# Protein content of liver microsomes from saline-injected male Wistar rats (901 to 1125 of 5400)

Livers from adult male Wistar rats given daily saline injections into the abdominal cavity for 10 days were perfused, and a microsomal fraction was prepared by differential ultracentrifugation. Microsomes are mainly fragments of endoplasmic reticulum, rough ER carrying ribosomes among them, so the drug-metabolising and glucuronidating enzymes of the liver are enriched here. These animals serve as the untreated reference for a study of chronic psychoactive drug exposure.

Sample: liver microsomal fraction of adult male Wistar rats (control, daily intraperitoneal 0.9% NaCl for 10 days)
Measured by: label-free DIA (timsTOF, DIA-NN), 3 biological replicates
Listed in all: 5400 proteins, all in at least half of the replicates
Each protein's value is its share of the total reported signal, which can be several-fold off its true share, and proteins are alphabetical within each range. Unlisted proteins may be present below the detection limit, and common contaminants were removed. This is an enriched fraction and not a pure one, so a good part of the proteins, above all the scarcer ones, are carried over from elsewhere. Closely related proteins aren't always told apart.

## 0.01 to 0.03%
A0ABK0M6E7 (Ig-like domain-containing protein)
Acaca (Acetyl-CoA carboxylase 1) [A0A8I6A239]
Acad9 (Complex I assembly factor ACAD9, mitochondrial) [B1WC61]
Acat2 (Acetyl-CoA acetyltransferase, cytosolic) [Q5XI22]
Aco1 (Aconitase 1) [A0A8I5ZLC2]
Acsm1 (medium-chain acyl-CoA ligase) [B5DFA3]
Adrm1 (Proteasomal ubiquitin receptor ADRM1) [Q9JMB5]
Agpat2 (1-acyl-sn-glycerol-3-phosphate acyltransferase) [D4AC45]
Akr1c12 (Aldo-keto reductase family 1, member C12) [Q5I0M4]
Akr7a2 (Aflatoxin B1 aldehyde reductase member 2) [Q8CG45]
Aldh1l2 (10-formyltetrahydrofolate dehydrogenase) [A0A8I5ZRH3]
Aldh4a1 (Multifunctional fusion protein) [A0ABK0L3W9]
Alg13 (UDP-N-acetylglucosamine transferase subunit ALG13) [Q5I0K7]
Ambp (Protein AMBP) [Q64240]
Anxa2 (Annexin A2) [Q07936]
Anxa5 (Annexin) [F7FN61]
Aox1 (Aldehyde oxidase 1) [Q9Z0U5]
Ap1b1 (AP complex subunit beta) [G3V9N8]
Ap2a1 (AP-2 complex subunit alpha) [D3ZUY8]
Apoa1 (Apolipoprotein A-I) [P04639]
Apoa2 (Apolipoprotein A-II) [P04638]
Apoa4 (Apolipoprotein A-IV) [P02651]
Arhgdia (Rho GDP-dissociation inhibitor 1) [Q5XI73]
Arl6ip5 (PRA1 family protein 3) [Q9ES40]
Arl8b (ADP-ribosylation factor-like protein 8B) [Q66HA6]
Asl (Argininosuccinate lyase) [P20673]
Atox1 (Copper transport protein ATOX1) [Q9WUC4]
Atp11c (Phospholipid-transporting ATPase) [A0ABK0KYR3]
Atp1a1 (Sodium/potassium-transporting ATPase subunit alpha-1) [P06685]
B2m (Beta-2-microglobulin) [P07151]
Bkgd (Ester hydrolase C11orf54 homolog) [Q5U2Q3]
C4bpa (C4b-binding protein alpha chain) [Q63514]
C9 (Complement component C9) [Q62930]
Capg (Macrophage-capping protein) [Q6AYC4]
Capza2 (F-actin-capping protein subunit alpha-2) [A0A8I6A4U7]
Ccdc47 (PAT complex subunit CCDC47) [Q5U2X6]
Cct6a (Chaperonin containing TCP1 subunit 6A) [A0A8I5ZY35]
Cdipt (CDP-diacylglycerol--inositol 3-phosphatidyltransferase) [P70500]
Cdk5rap3 (CDK5 regulatory subunit associated protein 3) [A0A8I6AED6]
Ces2a (Pyrethroid hydrolase Ces2a) [Q8K3R0]
Ces2i (Carboxylic ester hydrolase) [A0A0G2K1L3]
Ces2j (Carboxylic ester hydrolase) [D3ZP14]
Clu (Clusterin) [P05371]
Cmbl (Carboxymethylenebutenolidase homolog) [A0A8I5ZMF1]
Copb1 (Coatomer subunit beta) [P23514]
Copg1 (Coatomer subunit gamma) [A0A8I5ZY43]
Coq3 (Ubiquinone biosynthesis O-methyltransferase, mitochondrial) [Q63159]
Cyp17a1 (Steroid 17-alpha-hydroxylase/17,20 lyase) [P11715]
Cyp2c12 (Cytochrome P450, family 2, subfamily c, polypeptide 12) [Q64648]
Cyp4v2 (Cytochrome P450 4V2) [A2RRT9]
Ddb1 (Damage-specific DNA binding protein 1) [G3V8T4]
Ddx20 (Probable ATP-dependent RNA helicase DDX20) [F1MAM8]
Ddx5 (Probable ATP-dependent RNA helicase DDX5) [A0A8I6G4Y3]
Decr1 (2,4-dienoyl-CoA reductase [(3E)-enoyl-CoA-producing], mitochondrial) [Q64591]
Dera (deoxyribose-phosphate aldolase) [F1M1H0]
Dhfr (Dihydrofolate reductase) [Q920D2]
Dhx15 (RNA helicase) [D3ZD97]
Dnaja3 (DnaJ homolog subfamily A member 3, mitochondrial) [A0A0G2K4Y1]
Dnajc13 (DnaJ heat shock protein family (Hsp40) member C13) [A0A8I6AX46]
Dpm1 (Dolichol-phosphate mannosyltransferase subunit 1) [D4A8N1]
Dpys (Dihydropyrimidinase) [Q63150]
Dsp (Desmoplakin) [F1LMV6]
Eci3 (Enoyl-CoA delta isomerase 2) [A0A0G2K277]
Eef1e1 (Eukaryotic translation elongation factor 1 epsilon 1) [A0ABK0LXJ9]
Eif4a3 (Eukaryotic initiation factor 4A-III) [Q3B8Q2]
Eif6 (Eukaryotic translation initiation factor 6) [Q3KRD8]
Emc1 (ER membrane protein complex subunit 1) [D4A994]
Emc8 (ER membrane protein complex subunit 8) [Q5FVL2]
Eno1 (Alpha-enolase) [P04764]
ENSRNOG00000064589 (Ig-like domain-containing protein) [A0A8I6A4U0]
Erg28 (Ergosterol biosynthesis 28 homolog) [D3ZBN4]
Erlin1 (Erlin-1) [B1WBY7]
Ero1a (ERO1-like protein alpha) [Q8R4A1]
Ero1b (Endoplasmic reticulum oxidoreductase 1 beta) [A0A0G2KAP1]
Esyt1 (Extended synaptotagmin-1) [A0A0G2JXJ7]
Etfa (Electron transfer flavoprotein subunit alpha, mitochondrial) [P13803]
Faf2 (Fas associated factor family member 2) [A0A0G2JTA0]
Fam210b (Family with sequence similarity 210, member B) [A6KKW6]
Fam241b (Family with sequence similarity 241 member B) [A6K426]
Fcgr2b (Fc gamma receptor 2B) [A3RLA8]
Fh (Fumarate hydratase, mitochondrial) [P14408]
Flot1 (Flotillin-1) [Q9Z1E1]
Fn1 (Fibronectin) [A0A8I6A5M1]
G3bp2 (Ras GTPase-activating protein-binding protein 2) [Q6AY21]
Gamt (Guanidinoacetate N-methyltransferase) [P10868]
Gbp6 (ATP-binding cassette, subfamily G (WHITE), member 3) [A0A8I6A6V0]
Ggcx (Vitamin K-dependent gamma-carboxylase) [O88496]
Gnai3 (Guanine nucleotide-binding protein G(i) subunit alpha-3) [P08753]
Golga2 (Golgin subfamily A member 2) [Q62839]
Gosr2 (Golgi SNAP receptor complex member 2) [O35165]
Gss (Glutathione synthetase) [P46413]
Gstt2 (Glutathione S-transferase theta-2) [P30713]
Hint1 (Adenosine 5'-monophosphoramidase HINT1) [P62959]
Hmgb1 (High mobility group protein B1) [P63159]
Hmgcl (Hydroxymethylglutaryl-CoA lyase, mitochondrial) [P97519]
Hmgcs1 (Hydroxymethylglutaryl-CoA synthase, cytoplasmic) [P17425]
Hp1bp3 (Heterochromatin protein 1-binding protein 3) [Q6P747]
Hsp90aa1 (Heat shock protein HSP 90-alpha) [P82995]
Hsp90ab1 (Heat shock protein HSP 90-beta) [P34058]
Iars1 (Isoleucine--tRNA ligase, cytoplasmic) [F1LS86]
Igg-2a (Ig gamma-2A chain C region) [P20760]
Igtp (Interferon gamma induced GTPase) [A0A0G2K471]
Ilf2 (Interleukin enhancer-binding factor 2) [B2RZC6]
Ilf3 (Interleukin enhancer-binding factor 3) [Q9JIL3]
Itgb1 (Integrin beta-1) [P49134]
Itih4 (Inter-alpha-trypsin inhibitor heavy chain 4) [Q5EBC0]
Kars1 (Lysine--tRNA ligase) [Q5XIM7]
Kmo (Kynurenine 3-monooxygenase) [O88867]
Krt8 (Keratin, type II cytoskeletal 8) [Q10758]
Lars1 (Leucine--tRNA ligase, cytoplasmic) [Q5PPJ6]
Lipa (Lipase) [Q6IMY6]
Macroh2a1 (Core histone macro-H2A.1) [Q02874]
Maip1 (m-AAA protease-interacting protein 1, mitochondrial) [Q6AY04]
Man2a1 (Alpha-mannosidase 2) [P28494]
Mapk8ip3 (Mitogen-activated protein kinase 8 interacting protein 3) [A0A8I6B3P0]
Mbl2 (Mannose-binding protein C) [P08661]
Mia2 (MIA SH3 domain ER export factor 2) [D3ZVL1]
Mia3 (MIA SH3 domain ER export factor 3) [A0A0G2JVM2]
Mov10 (RNA helicase) [D3ZUC2]
Mrps5 (Small ribosomal subunit protein uS5m) [A0A0G2K591]
Mta2 (Metastasis associated 1 family, member 2) [F7F888]
Mtdh (Protein LYRIC) [Q9Z1W6]
Mtx2 (Metaxin-2) [A0A8I5ZLV1]
Myadm (Myeloid-associated differentiation marker) [Q6VBQ5]
Ndrg2 (Protein NDRG2) [Q8VBU2]
Ndufa2 (NADH dehydrogenase [ubiquinone] 1 alpha subcomplex subunit 2) [D3ZS58]
Ndufb3 (NADH dehydrogenase [ubiquinone] 1 beta subcomplex subunit 3) [A0A8I5Y9A4]
Ndufb6 (NADH dehydrogenase [ubiquinone] 1 beta subcomplex subunit 6) [A0A8I6GCX1]
Ndufb8 (NADH dehydrogenase [ubiquinone] 1 beta subcomplex subunit 8, mitochondrial) [B2RYS8]
Ndufc2 (NADH dehydrogenase [ubiquinone] 1 subunit C2) [A6I691]
Nop56 (Nucleolar protein 56) [Q4KLK7]
Nop58 (Nucleolar protein 58) [Q9QZ86]
Nsfl1c (NSFL1 cofactor p47) [O35987]
Nt5e (5'-nucleotidase) [Q66HL0]
Oas1a (2'-5' oligoadenylate synthase) [A0A8J8XSI7]
Paip1 (Polyadenylate-binding protein-interacting protein 1) [A0A0G2JVP5]
Park7 (Parkinson disease protein 7 homolog) [O88767]
Parp4 (Poly [ADP-ribose] polymerase) [A0A096MK99]
Pbxip1 (Pre-B-cell leukemia transcription factor-interacting protein 1) [A2VD12]
Pcolce (Procollagen C-endopeptidase enhancer 1) [O08628]
Pcyox1 (Prenylcysteine oxidase 1) [Q99ML5]
Pdhx (Dihydrolipoamide acetyltransferase component of pyruvate dehydrogenase complex) [A0ABK0KYI0]
Pecr (Peroxisomal trans-2-enoyl-CoA reductase) [Q9WVK3]
Pgd (6-phosphogluconate dehydrogenase, decarboxylating) [P85968]
Pgm1 (Phosphoglucomutase-1) [A0ABZ3NNE4]
Phf5a (PHD finger-like domain-containing protein 5A) [P83871]
Picalm (Phosphatidylinositol binding clathrin assembly protein) [A0A8I6G718]
Pla2g12b (Group XIIB secretory phospholipase A2-like protein) [M0RCI5]
Pmpcb (Mitochondrial-processing peptidase subunit beta) [Q03346]
Ppa1 (inorganic diphosphatase) [A0A8I6GJY5]
Prdx2 (Peroxiredoxin-2) [A0ABK0LC02]
Psmb7 (Proteasome subunit beta type-7) [Q9JHW0]
Ptgr1 (Prostaglandin reductase 1) [P97584]
Pycr3 (Pyrroline-5-carboxylate reductase 3) [A0A8I5Y6S6]
Pygb (Alpha-1,4 glucan phosphorylase) [A0A8I6G9W3]
Pyroxd2 (Pyridine nucleotide-disulfide oxidoreductase domain-containing protein 2) [Q68FT3]
Qdpr (Dihydropteridine reductase) [P11348]
Rab11b (Ras-related protein Rab-11B) [O35509]
Rars1 (Arginine--tRNA ligase, cytoplasmic) [P40329]
Reep5 (Receptor expression-enhancing protein 5) [B2RZ37]
Retreg3 (Fam134c protein) [B2GV94]
Rlc-a (Myosin regulatory light chain RLC-A) [P13832]
Rmdn2 (Regulator of microtubule dynamics protein 2) [Q498D5]
Rnf170 (E3 ubiquitin-protein ligase RNF170) [A0A8I5Y6F4]
Rpl38 (Large ribosomal subunit protein eL38) [P63174]
Rtn4 (Reticulon-4) [Q9JK11]
Sart3 (Spliceosome associated factor 3, U4/U6 recycling protein) [D3ZAS8]
Scamp1 (Secretory carrier-associated membrane protein 1) [P56603]
Scfd1 (Sec1 family domain-containing protein 1) [Q62991]
Scfd2 (Sec1 family domain containing 2) [Q5U2R9]
Sdf2l1 (Stromal cell-derived factor 2-like 1) [D4A9Y0]
Sec14l4 (SEC14-like lipid binding 4) [D3ZUU8]
Sec23b (Protein transport protein SEC23) [A0A8I5ZKS5]
Sec63 (SEC63 homolog, protein translocation regulator) [A0A8I5ZYJ9]
Sel1l (Protein sel-1 homolog 1) [Q80Z70]
Serpina3n (Serine protease inhibitor A3N) [P09006]
Serpinh1 (Serpin H1) [A6I6G9]
Sf3b5 (Splicing factor 3B subunit 5) [D4A5T1]
Sfxn1 (Sidoreflexin) [A0A8I6AC07]
Sgpl1 (Sphingosine-1-phosphate lyase 1) [Q8CHN6]
Slc23a1 (Solute carrier family 23 member 1) [Q9WTW7]
Slc2a2 (Solute carrier family 2, facilitated glucose transporter member 2) [A0A0G2K1J9]
Slmap (Sarcolemmal membrane-associated protein) [A0A0G2JWA5]
Snrpc (U1 small nuclear ribonucleoprotein C) [D3ZCL3]
Spcs2 (Signal peptidase complex subunit 2) [D3ZD11]
Spcs3 (Signal peptidase complex subunit 3) [D3ZF12]
Spryd7 (SPRY domain-containing protein 7) [Q5M7T2]
Spta1 (Spectrin alpha chain, erythrocytic 1) [D4A678]
Srsf2 (Serine/arginine-rich splicing factor 2) [Q6PDU1]
Ssbp1 (Single-stranded DNA-binding protein, mitochondrial) [P28042]
Stab2 (Stabilin 2) [F1LZZ6]
Stau1 (Double-stranded RNA-binding protein Staufen homolog 1) [Q9ET50]
Stradb (STE20-related kinase adapter protein beta) [D3ZVH0]
Strap (Serine-threonine kinase receptor-associated protein) [Q5XIG8]
Strbp (Spermatid perinuclear RNA-binding protein) [A0A0G2K3L7]
Stt3a (Dolichyl-diphosphooligosaccharide--protein glycosyltransferase subunit STT3A) [A0A8I6AND0]
Stx7 (Syntaxin-7) [O70257]
Suclg1 (Succinate--CoA ligase [ADP/GDP-forming] subunit alpha, mitochondrial) [P13086]
Suclg2 (Succinate--CoA ligase) [A0A8I6AHY6]
Sult1b1 (Sulfotransferase 1B1) [P52847]
Tapbpl (TAP binding protein-like) [A0ABK0LHB8]
Tbl2 (Transducin beta-like protein 2) [M0RCS2]
Tcp1 (T-complex protein 1 subunit alpha) [P28480]
Tep1 (Telomerase protein component 1) [A0A0G2JT33]
Tex264 (Testis expressed 264) [A6I2V0]
Thoc2 (THO complex subunit 2) [A0ABK0L287]
Timm13 (Mitochondrial import inner membrane translocase subunit Tim13) [P62076]
Tm9sf4 (Transmembrane 9 superfamily member 4) [Q4KLL4]
Tmbim6 (Bax inhibitor 1) [P55062]
Tmem14c (Transmembrane protein 14C) [A0ABK0LHX2]
Tmem33 (Transmembrane protein 33) [Q9Z142]
Tmx1 (Thioredoxin-related transmembrane protein 1) [A0A0G2K1D9]
Tmx2 (Thioredoxin-related transmembrane protein 2) [Q5XIK2]
Tomm22 (Mitochondrial import receptor subunit TOM22 homolog) [Q75Q41]
Trim25 (E3 ubiquitin/ISG15 ligase TRIM25) [D4A9N5]
Txndc12 (Thioredoxin domain-containing protein 12) [Q498E0]
Txndc17 (Thioredoxin domain-containing protein 17) [A0ABK0M2Q2]
U2af2 (Splicing factor U2AF subunit) [F2Z3T9]
Ube2l3 (E2 ubiquitin-conjugating enzyme) [D3Z8W5]
Ubr4 (Ubiquitin protein ligase E3 component n-recognin 4) [A0A0G2JU89]
Ufsp2 (Ufm1-specific protease 2) [Q5XIB4]
Ugdh (UDP-glucose 6-dehydrogenase) [G3V6C4]
Uqcrfs1 (Cytochrome b-c1 complex subunit Rieske, mitochondrial) [P20788]
Uroc1 (Urocanate hydratase) [D3ZIC2]
Yif1a (Protein YIF1) [A0A0G2K050]